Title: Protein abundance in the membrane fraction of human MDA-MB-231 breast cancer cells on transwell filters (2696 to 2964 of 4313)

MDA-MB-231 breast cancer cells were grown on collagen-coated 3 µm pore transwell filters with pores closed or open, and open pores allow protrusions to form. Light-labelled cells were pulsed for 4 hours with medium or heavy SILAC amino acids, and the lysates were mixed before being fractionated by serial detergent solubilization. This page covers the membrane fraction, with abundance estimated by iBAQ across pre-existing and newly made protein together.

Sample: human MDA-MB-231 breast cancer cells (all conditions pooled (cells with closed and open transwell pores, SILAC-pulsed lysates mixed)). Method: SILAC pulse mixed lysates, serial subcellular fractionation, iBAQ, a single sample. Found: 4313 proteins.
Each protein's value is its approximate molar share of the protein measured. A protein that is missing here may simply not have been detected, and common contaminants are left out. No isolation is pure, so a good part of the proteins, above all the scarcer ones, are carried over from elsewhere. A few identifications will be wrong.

Rank,Gene name,Protein name,Share (ppm)
2696,FBP1,"Fructose-1,6-bisphosphatase 1",12
2697,C2CD2L,Phospholipid transfer protein C2CD2L,12
2698,GMPR2,GMP reductase 2,12
2699,ARFIP2,Arfaptin-2,12
2700,THOP1,Thimet oligopeptidase,12
2701,LYSMD3,LysM and putative peptidoglycan-binding domain-containing protein 3,12
2702,SMCHD1,Structural maintenance of chromosomes flexible hinge domain-containing protein 1,12
2703,C1orf52,UPF0690 protein C1orf52,12
2704,LUZP1,Leucine zipper protein 1,12
2705,S100A8,Protein S100-A8,12
2706,MTO1,"5-taurinomethyluridine-[tRNA] synthase subunit MTO1, mitochondrial",12
2707,KDM3B,Lysine-specific demethylase 3B,12
2708,EHBP1,EH domain-binding protein 1,12
2709,TAB2,TGF-beta-activated kinase 1 and MAP3K7-binding protein 2,12
2710,STX12,Syntaxin-12,12
2711,SMARCA1,SWI/SNF-related matrix-associated actin-dependent regulator of chromatin subfamily A member 1,12
2712,PRKAA1,5'-AMP-activated protein kinase catalytic subunit alpha-1,12
2713,DBR1,Lariat debranching enzyme,12
2714,MACO1,Macoilin,12
2715,CRAT,Carnitine O-acetyltransferase,12
2716,LMBRD2,G-protein coupled receptor-associated protein LMBRD2,12
2717,PHAX,Phosphorylated adapter RNA export protein,12
2718,CBL,E3 ubiquitin-protein ligase CBL,12
2719,TMEM63A,Mechanosensitive cation channel TMEM63A,12
2720,MGAT2,"Alpha-1,6-mannosyl-glycoprotein 2-beta-N-acetylglucosaminyltransferase",12
2721,PRKRA,Interferon-inducible double-stranded RNA-dependent protein kinase activator A,12
2722,FKBP15,FK506-binding protein 15,12
2723,PPIP5K2,Inositol hexakisphosphate and diphosphoinositol-pentakisphosphate kinase 2,12
2724,RAB11FIP1,Rab11 family-interacting protein 1,12
2725,PLAT,Tissue-type plasminogen activator,12
2726,YPEL5,Protein yippee-like 5,12
2727,GRAMD2B,GRAM domain-containing protein 2B,12
2728,CBFB,Core-binding factor subunit beta,12
2729,NEK9,Serine/threonine-protein kinase Nek9,12
2730,TAMM41,"Phosphatidate cytidylyltransferase, mitochondrial",11
2731,RPUSD3,Mitochondrial mRNA pseudouridine synthase RPUSD3,11
2732,RNASEH2B,Ribonuclease H2 subunit B,11
2733,EPB41,Protein 4.1,11
2734,CBR3,Carbonyl reductase [NADPH] 3,11
2735,SLC12A9,Solute carrier family 12 member 9,11
2736,STAMBPL1,AMSH-like protease,11
2737,TBC1D20,TBC1 domain family member 20,11
2738,UBE4A,Ubiquitin conjugation factor E4 A,11
2739,MFN2,Mitofusin-2,11
2740,GPATCH8,G patch domain-containing protein 8,11
2741,PGM2,Phosphopentomutase,11
2742,BROX,BRO1 domain-containing protein BROX,11
2743,TRAFD1,TRAF-type zinc finger domain-containing protein 1,11
2744,IFIT5,Interferon-induced protein with tetratricopeptide repeats 5,11
2745,LRRC40,Leucine-rich repeat-containing protein 40,11
2746,SEMA7A,Semaphorin-7A,11
2747,ERMP1,Endoplasmic reticulum metallopeptidase 1,11
2748,NUP54,Nucleoporin p54,11
2749,RBMS1/RBMS3,"RNA-binding motif, single-stranded-interacting protein 1",11
2750,STARD3NL,STARD3 N-terminal-like protein,11
2751,PURA,Transcriptional activator protein Pur-alpha,11
2752,PRXL2A,Peroxiredoxin-like 2A,11
2753,EIPR1,EARP and GARP complex-interacting protein 1,11
2754,CMBL,Carboxymethylenebutenolidase homolog,11
2755,TNFAIP2,Tumor necrosis factor alpha-induced protein 2,11
2756,PHGDH,D-3-phosphoglycerate dehydrogenase,11
2757,GNL3,Guanine nucleotide-binding protein-like 3,11
2758,LMAN2L,VIP36-like protein,11
2759,TRUB2,"Pseudouridylate synthase TRUB2, mitochondrial",11
2760,DUS3L,tRNA-dihydrouridine(47) synthase [NAD(P)(+)]-like,11
2761,EML4,Echinoderm microtubule-associated protein-like 4,11
2762,MOB1A/MOB1B,MOB kinase activator 1A,11
2763,PDIA5,Protein disulfide-isomerase A5,11
2764,ASAP1,"Arf-GAP with SH3 domain, ANK repeat and PH domain-containing protein 1",11
2765,NOP16,Nucleolar protein 16,11
2766,BAG5,BAG family molecular chaperone regulator 5,11
2767,CZIB,CXXC motif containing zinc binding protein,11
2768,PTK7,Inactive tyrosine-protein kinase 7,11
2769,PSPH,Phosphoserine phosphatase,11
2770,CLIP1,CAP-Gly domain-containing linker protein 1,11
2771,TMEM192,Transmembrane protein 192,11
2772,TRIM47,E3 ubiquitin-protein ligase TRIM47,11
2773,SMC1A,Structural maintenance of chromosomes protein 1A,11
2774,PPP6R1,Serine/threonine-protein phosphatase 6 regulatory subunit 1,11
2775,FHOD1,FH1/FH2 domain-containing protein 1,11
2776,AGO2,Protein argonaute-2,11
2777,APPL1,DCC-interacting protein 13-alpha,11
2778,C2CD5,C2 domain-containing protein 5,11
2779,GTPBP3,"5-taurinomethyluridine-[tRNA] synthase subunit GTPB3, mitochondrial",11
2780,UCK2,Uridine-cytidine kinase 2,11
2781,IRF3,Interferon regulatory factor 3,11
2782,MARS2,"Methionine--tRNA ligase, mitochondrial",11
2783,EIF2AK2,"Interferon-induced, double-stranded RNA-activated protein kinase",11
2784,CHST11,Carbohydrate sulfotransferase 11,11
2785,TMTC3,Protein O-mannosyl-transferase TMTC3,11
2786,SSR1,Translocon-associated protein subunit alpha,11
2787,STXBP2,Syntaxin-binding protein 2,11
2788,DNAJC13,DnaJ homolog subfamily C member 13,11
2789,ATP6V0A1,V-type proton ATPase 116 kDa subunit a 1,11
2790,TAF15,TATA-binding protein-associated factor 2N,11
2791,SMU1,WD40 repeat-containing protein SMU1,11
2792,TTC13,Tetratricopeptide repeat protein 13,11
2793,HYI,Putative hydroxypyruvate isomerase,11
2794,FAF1,FAS-associated factor 1,11
2795,NOL3,Nucleolar protein 3,11
2796,EML2,Echinoderm microtubule-associated protein-like 2,10
2797,QRICH1,Transcriptional regulator QRICH1,10
2798,ARHGEF7,Rho guanine nucleotide exchange factor 7,10
2799,ROCK1,Rho-associated protein kinase 1,10
2800,EGLN1,Egl nine homolog 1,10
2801,METTL5,rRNA N(6)-adenosine-methyltransferase METTL5,10
2802,AP1AR,AP-1 complex-associated regulatory protein,10
2803,MICU2,"Calcium uptake protein 2, mitochondrial",10
2804,SORT1,Sortilin,10
2805,KANK2,KN motif and ankyrin repeat domain-containing protein 2,10
2806,DECR2,"Peroxisomal 2,4-dienoyl-CoA reductase [(3E)-enoyl-CoA-producing]",10
2807,GGT5,Glutathione hydrolase 5 proenzyme,10
2808,SUMF1,Formylglycine-generating enzyme,10
2809,ABCD1,ATP-binding cassette sub-family D member 1,10
2810,CSNK1E,Casein kinase I isoform epsilon,10
2811,KIAA2013,Uncharacterized protein KIAA2013,10
2812,STX3,Syntaxin-3,10
2813,DDX28,Probable ATP-dependent RNA helicase DDX28,10
2814,ACSL1,Long-chain-fatty-acid--CoA ligase 1,10
2815,EXOSC10,Exosome complex component 10,10
2816,FAM118B,Protein FAM118B,10
2817,GTPBP8,GTP-binding protein 8,10
2818,OVCA2,Esterase OVCA2,10
2819,NIBAN1,Protein Niban 1,10
2820,MECR,"Enoyl-[acyl-carrier-protein] reductase, mitochondrial",10
2821,USP11,Ubiquitin carboxyl-terminal hydrolase 11,10
2822,OGA,Protein O-GlcNAcase,10
2823,MAD1L1,Mitotic spindle assembly checkpoint protein MAD1,10
2824,FARP1,"FERM, ARHGEF and pleckstrin domain-containing protein 1",10
2825,MYL1/MYL3,"Myosin light chain 1/3, skeletal muscle isoform",10
2826,FASTKD5,"FAST kinase domain-containing protein 5, mitochondrial",10
2827,PRPF38A,Pre-mRNA-splicing factor 38A,10
2828,TOE1,Target of EGR1 protein 1,10
2829,PPP3CB,Serine/threonine-protein phosphatase 2B catalytic subunit beta isoform,10
2830,ATP6V1D,V-type proton ATPase subunit D,9.9
2831,REEP3,Receptor expression-enhancing protein 3,9.9
2832,LYSMD2,LysM and putative peptidoglycan-binding domain-containing protein 2,9.9
2833,MEPCE,7SK snRNA methylphosphate capping enzyme,9.9
2834,HEG1,Protein HEG homolog 1,9.9
2835,SMAP1,Stromal membrane-associated protein 1,9.9
2836,NOS1AP,Carboxyl-terminal PDZ ligand of neuronal nitric oxide synthase protein,9.9
2837,RABIF,Guanine nucleotide exchange factor MSS4,9.9
2838,SREK1,Splicing regulatory glutamine/lysine-rich protein 1,9.9
2839,NRP2,Neuropilin-2,9.9
2840,FMNL2,Formin-like protein 2,9.9
2841,NAA15,"N-alpha-acetyltransferase 15, NatA auxiliary subunit",9.8
2842,RTN4IP1,"NAD(P)H oxidoreductase RTN4IP1, mitochondrial",9.8
2843,COPS5,COP9 signalosome complex subunit 5,9.8
2844,PPP1R7,Protein phosphatase 1 regulatory subunit 7,9.8
2845,SLC9A1,Sodium/hydrogen exchanger 1,9.8
2846,ZFTRAF1,Zinc finger TRAF-type-containing protein 1,9.8
2847,GRWD1,Glutamate-rich WD repeat-containing protein 1,9.8
2848,CLUH,Clustered mitochondria protein homolog,9.8
2849,SPART,Spartin,9.8
2850,MYO18A,Unconventional myosin-XVIIIa,9.7
2851,POLR2B,DNA-directed RNA polymerase II subunit RPB2,9.7
2852,AFAP1L2,Actin filament-associated protein 1-like 2,9.7
2853,PPP4R2,Serine/threonine-protein phosphatase 4 regulatory subunit 2,9.7
2854,ILK,Scaffold protein ILK,9.7
2855,TRUB1,Pseudouridylate synthase TRUB1,9.7
2856,EVPL,Envoplakin,9.7
2857,CHST14,Carbohydrate sulfotransferase 14,9.7
2858,NAAA,N-acylethanolamine-hydrolyzing acid amidase,9.7
2859,POLR2I,DNA-directed RNA polymerase II subunit RPB9,9.7
2860,RPAP3,RNA polymerase II-associated protein 3,9.6
2861,CCNL2,Cyclin-L2,9.6
2862,STAT3,Signal transducer and activator of transcription 3,9.6
2863,LAMC2,Laminin subunit gamma-2,9.6
2864,MRI1,Methylthioribose-1-phosphate isomerase,9.6
2865,ARHGEF12,Rho guanine nucleotide exchange factor 12,9.6
2866,MRPL17,Large ribosomal subunit protein bL17m,9.5
2867,ZDHHC13,Palmitoyltransferase ZDHHC13,9.5
2868,ATG13,Autophagy-related protein 13,9.5
2869,PDZD11,PDZ domain-containing protein 11,9.5
2870,NUP107,Nuclear pore complex protein Nup107,9.5
2871,KIF11,Kinesin-like protein KIF11,9.5
2872,PAPSS2,Bifunctional 3'-phosphoadenosine 5'-phosphosulfate synthase 2,9.4
2873,TRNT1,"CCA tRNA nucleotidyltransferase 1, mitochondrial",9.4
2874,LRRC1,Leucine-rich repeat-containing protein 1,9.4
2875,PRRC2A,Protein PRRC2A,9.4
2876,CHMP3,Charged multivesicular body protein 3,9.4
2877,MAP4K4,Mitogen-activated protein kinase kinase kinase kinase 4,9.4
2878,TBC1D2,TBC1 domain family member 2A,9.4
2879,TGFB1,Transforming growth factor beta-1 proprotein,9.3
2880,TK1,"Thymidine kinase, cytosolic",9.3
2881,HNMT,Histamine N-methyltransferase,9.3
2882,CACTIN,Splicing factor Cactin,9.2
2883,GPHN,Gephyrin,9.2
2884,RASA1,Ras GTPase-activating protein 1,9.2
2885,DPF2,Zinc finger protein ubi-d4,9.2
2886,GTPBP10,GTP-binding protein 10,9.2
2887,NUP50,Nuclear pore complex protein Nup50,9.2
2888,HS2ST1,Heparan sulfate 2-O-sulfotransferase 1,9.1
2889,LRP5,Low-density lipoprotein receptor-related protein 5,9.1
2890,PKP2,Plakophilin-2,9.1
2891,AHCYL1,S-adenosylhomocysteine hydrolase-like protein 1,9.1
2892,ATAT1,Alpha-tubulin N-acetyltransferase 1,9.1
2893,FLAD1,FAD synthase,9.1
2894,PRCC,Proline-rich protein PRCC,9.1
2895,FNBP1,Formin-binding protein 1,9.1
2896,OSTF1,Osteoclast-stimulating factor 1,9.1
2897,DIAPH1,Protein diaphanous homolog 1,9.1
2898,ANKLE2,Ankyrin repeat and LEM domain-containing protein 2,9
2899,ANKFY1,Rabankyrin-5,9
2900,SLC39A3,Zinc transporter ZIP3,9
2901,PDXDC1,Pyridoxal-dependent decarboxylase domain-containing protein 1,9
2902,PTPA,Serine/threonine-protein phosphatase 2A activator,9
2903,MTMR1,Phosphatidylinositol-3-phosphate phosphatase MTMR1,9
2904,ARAF,Serine/threonine-protein kinase A-Raf,9
2905,FRG1,Protein FRG1,9
2906,NELFA,Negative elongation factor A,9
2907,EPS15,Epidermal growth factor receptor substrate 15,9
2908,VPS51,Vacuolar protein sorting-associated protein 51 homolog,9
2909,PARL,"Presenilin-associated rhomboid-like protein, mitochondrial",9
2910,ATG2A,Autophagy-related protein 2 homolog A,9
2911,VHL,von Hippel-Lindau disease tumor suppressor,8.9
2912,TMED2,Transmembrane emp24 domain-containing protein 2,8.9
2913,RUFY2,RUN and FYVE domain-containing protein 2,8.9
2914,TNFRSF10B,Tumor necrosis factor receptor superfamily member 10B,8.9
2915,ALKBH5,RNA demethylase ALKBH5,8.9
2916,DDI2,Protein DDI1 homolog 2,8.9
2917,EXOC8,Exocyst complex component 8,8.9
2918,PPP2R1B,Serine/threonine-protein phosphatase 2A 65 kDa regulatory subunit A beta isoform,8.9
2919,AP1G1,AP-1 complex subunit gamma-1,8.8
2920,VPS16,Vacuolar protein sorting-associated protein 16 homolog,8.8
2921,KTI12,Protein KTI12 homolog,8.8
2922,SLC35C2,Solute carrier family 35 member C2,8.8
2923,PIGX,"GPI alpha-1,4-mannosyltransferase I, stabilizing subunit",8.8
2924,CTBP2,C-terminal-binding protein 2,8.8
2925,SFXN2,Sideroflexin-2,8.8
2926,NIT1,Deaminated glutathione amidase,8.8
2927,TNFAIP8,Tumor necrosis factor alpha-induced protein 8,8.7
2928,HAUS1,HAUS augmin-like complex subunit 1,8.7
2929,BSDC1,BSD domain-containing protein 1,8.7
2930,ANXA8/ANXA8L1,Annexin A8,8.7
2931,BACC1,BPTF-associated chromatin complex component 1,8.7
2932,PPP4R1,Serine/threonine-protein phosphatase 4 regulatory subunit 1,8.7
2933,PIGK,GPI-anchor transamidase,8.7
2934,CCDC127,Coiled-coil domain-containing protein 127,8.7
2935,ALDH16A1,Aldehyde dehydrogenase family 16 member A1,8.7
2936,BICD2,Protein bicaudal D homolog 2,8.6
2937,GOLGA3,Golgin subfamily A member 3,8.6
2938,CISD3,"CDGSH iron-sulfur domain-containing protein 3, mitochondrial",8.6
2939,ACOX3,Peroxisomal acyl-coenzyme A oxidase 3,8.6
2940,COG4,Conserved oligomeric Golgi complex subunit 4,8.6
2941,BRD2,Bromodomain-containing protein 2,8.6
2942,PBDC1,Protein PBDC1,8.6
2943,PPP1R9B,Neurabin-2,8.6
2944,GSDMD,Gasdermin-D,8.5
2945,ABCF2,ATP-binding cassette sub-family F member 2,8.5
2946,FTSJ3,pre-rRNA 2'-O-ribose RNA methyltransferase FTSJ3,8.5
2947,POP5,Ribonuclease P/MRP protein subunit POP5,8.5
2948,TMEM115,Transmembrane protein 115,8.5
2949,NUP205,Nuclear pore complex protein Nup205,8.5
2950,CC2D1A,Coiled-coil and C2 domain-containing protein 1A,8.5
2951,SLC25A4,ADP/ATP translocase 1,8.5
2952,SYNJ2,Synaptojanin-2,8.5
2953,ATP11B,Phospholipid-transporting ATPase IF,8.5
2954,DOCK6,Dedicator of cytokinesis protein 6,8.5
2955,ZC3HC1,Zinc finger C3HC-type protein 1,8.5
2956,BAIAP2,BAR/IMD domain-containing adapter protein 2,8.5
2957,TMEM120A,Transmembrane protein 120A,8.5
2958,DDX47,Probable ATP-dependent RNA helicase DDX47,8.4
2959,TYSND1,Peroxisomal leader peptide-processing protease,8.4
2960,ZFYVE19,Abscission/NoCut checkpoint regulator,8.4
2961,CMTR1,Cap-specific mRNA (nucleoside-2'-O-)-methyltransferase 1,8.4
2962,POLD1,DNA polymerase delta catalytic subunit,8.4
2963,GMDS,"GDP-mannose 4,6 dehydratase",8.4
2964,EVI2B,Protein EVI2B,8.4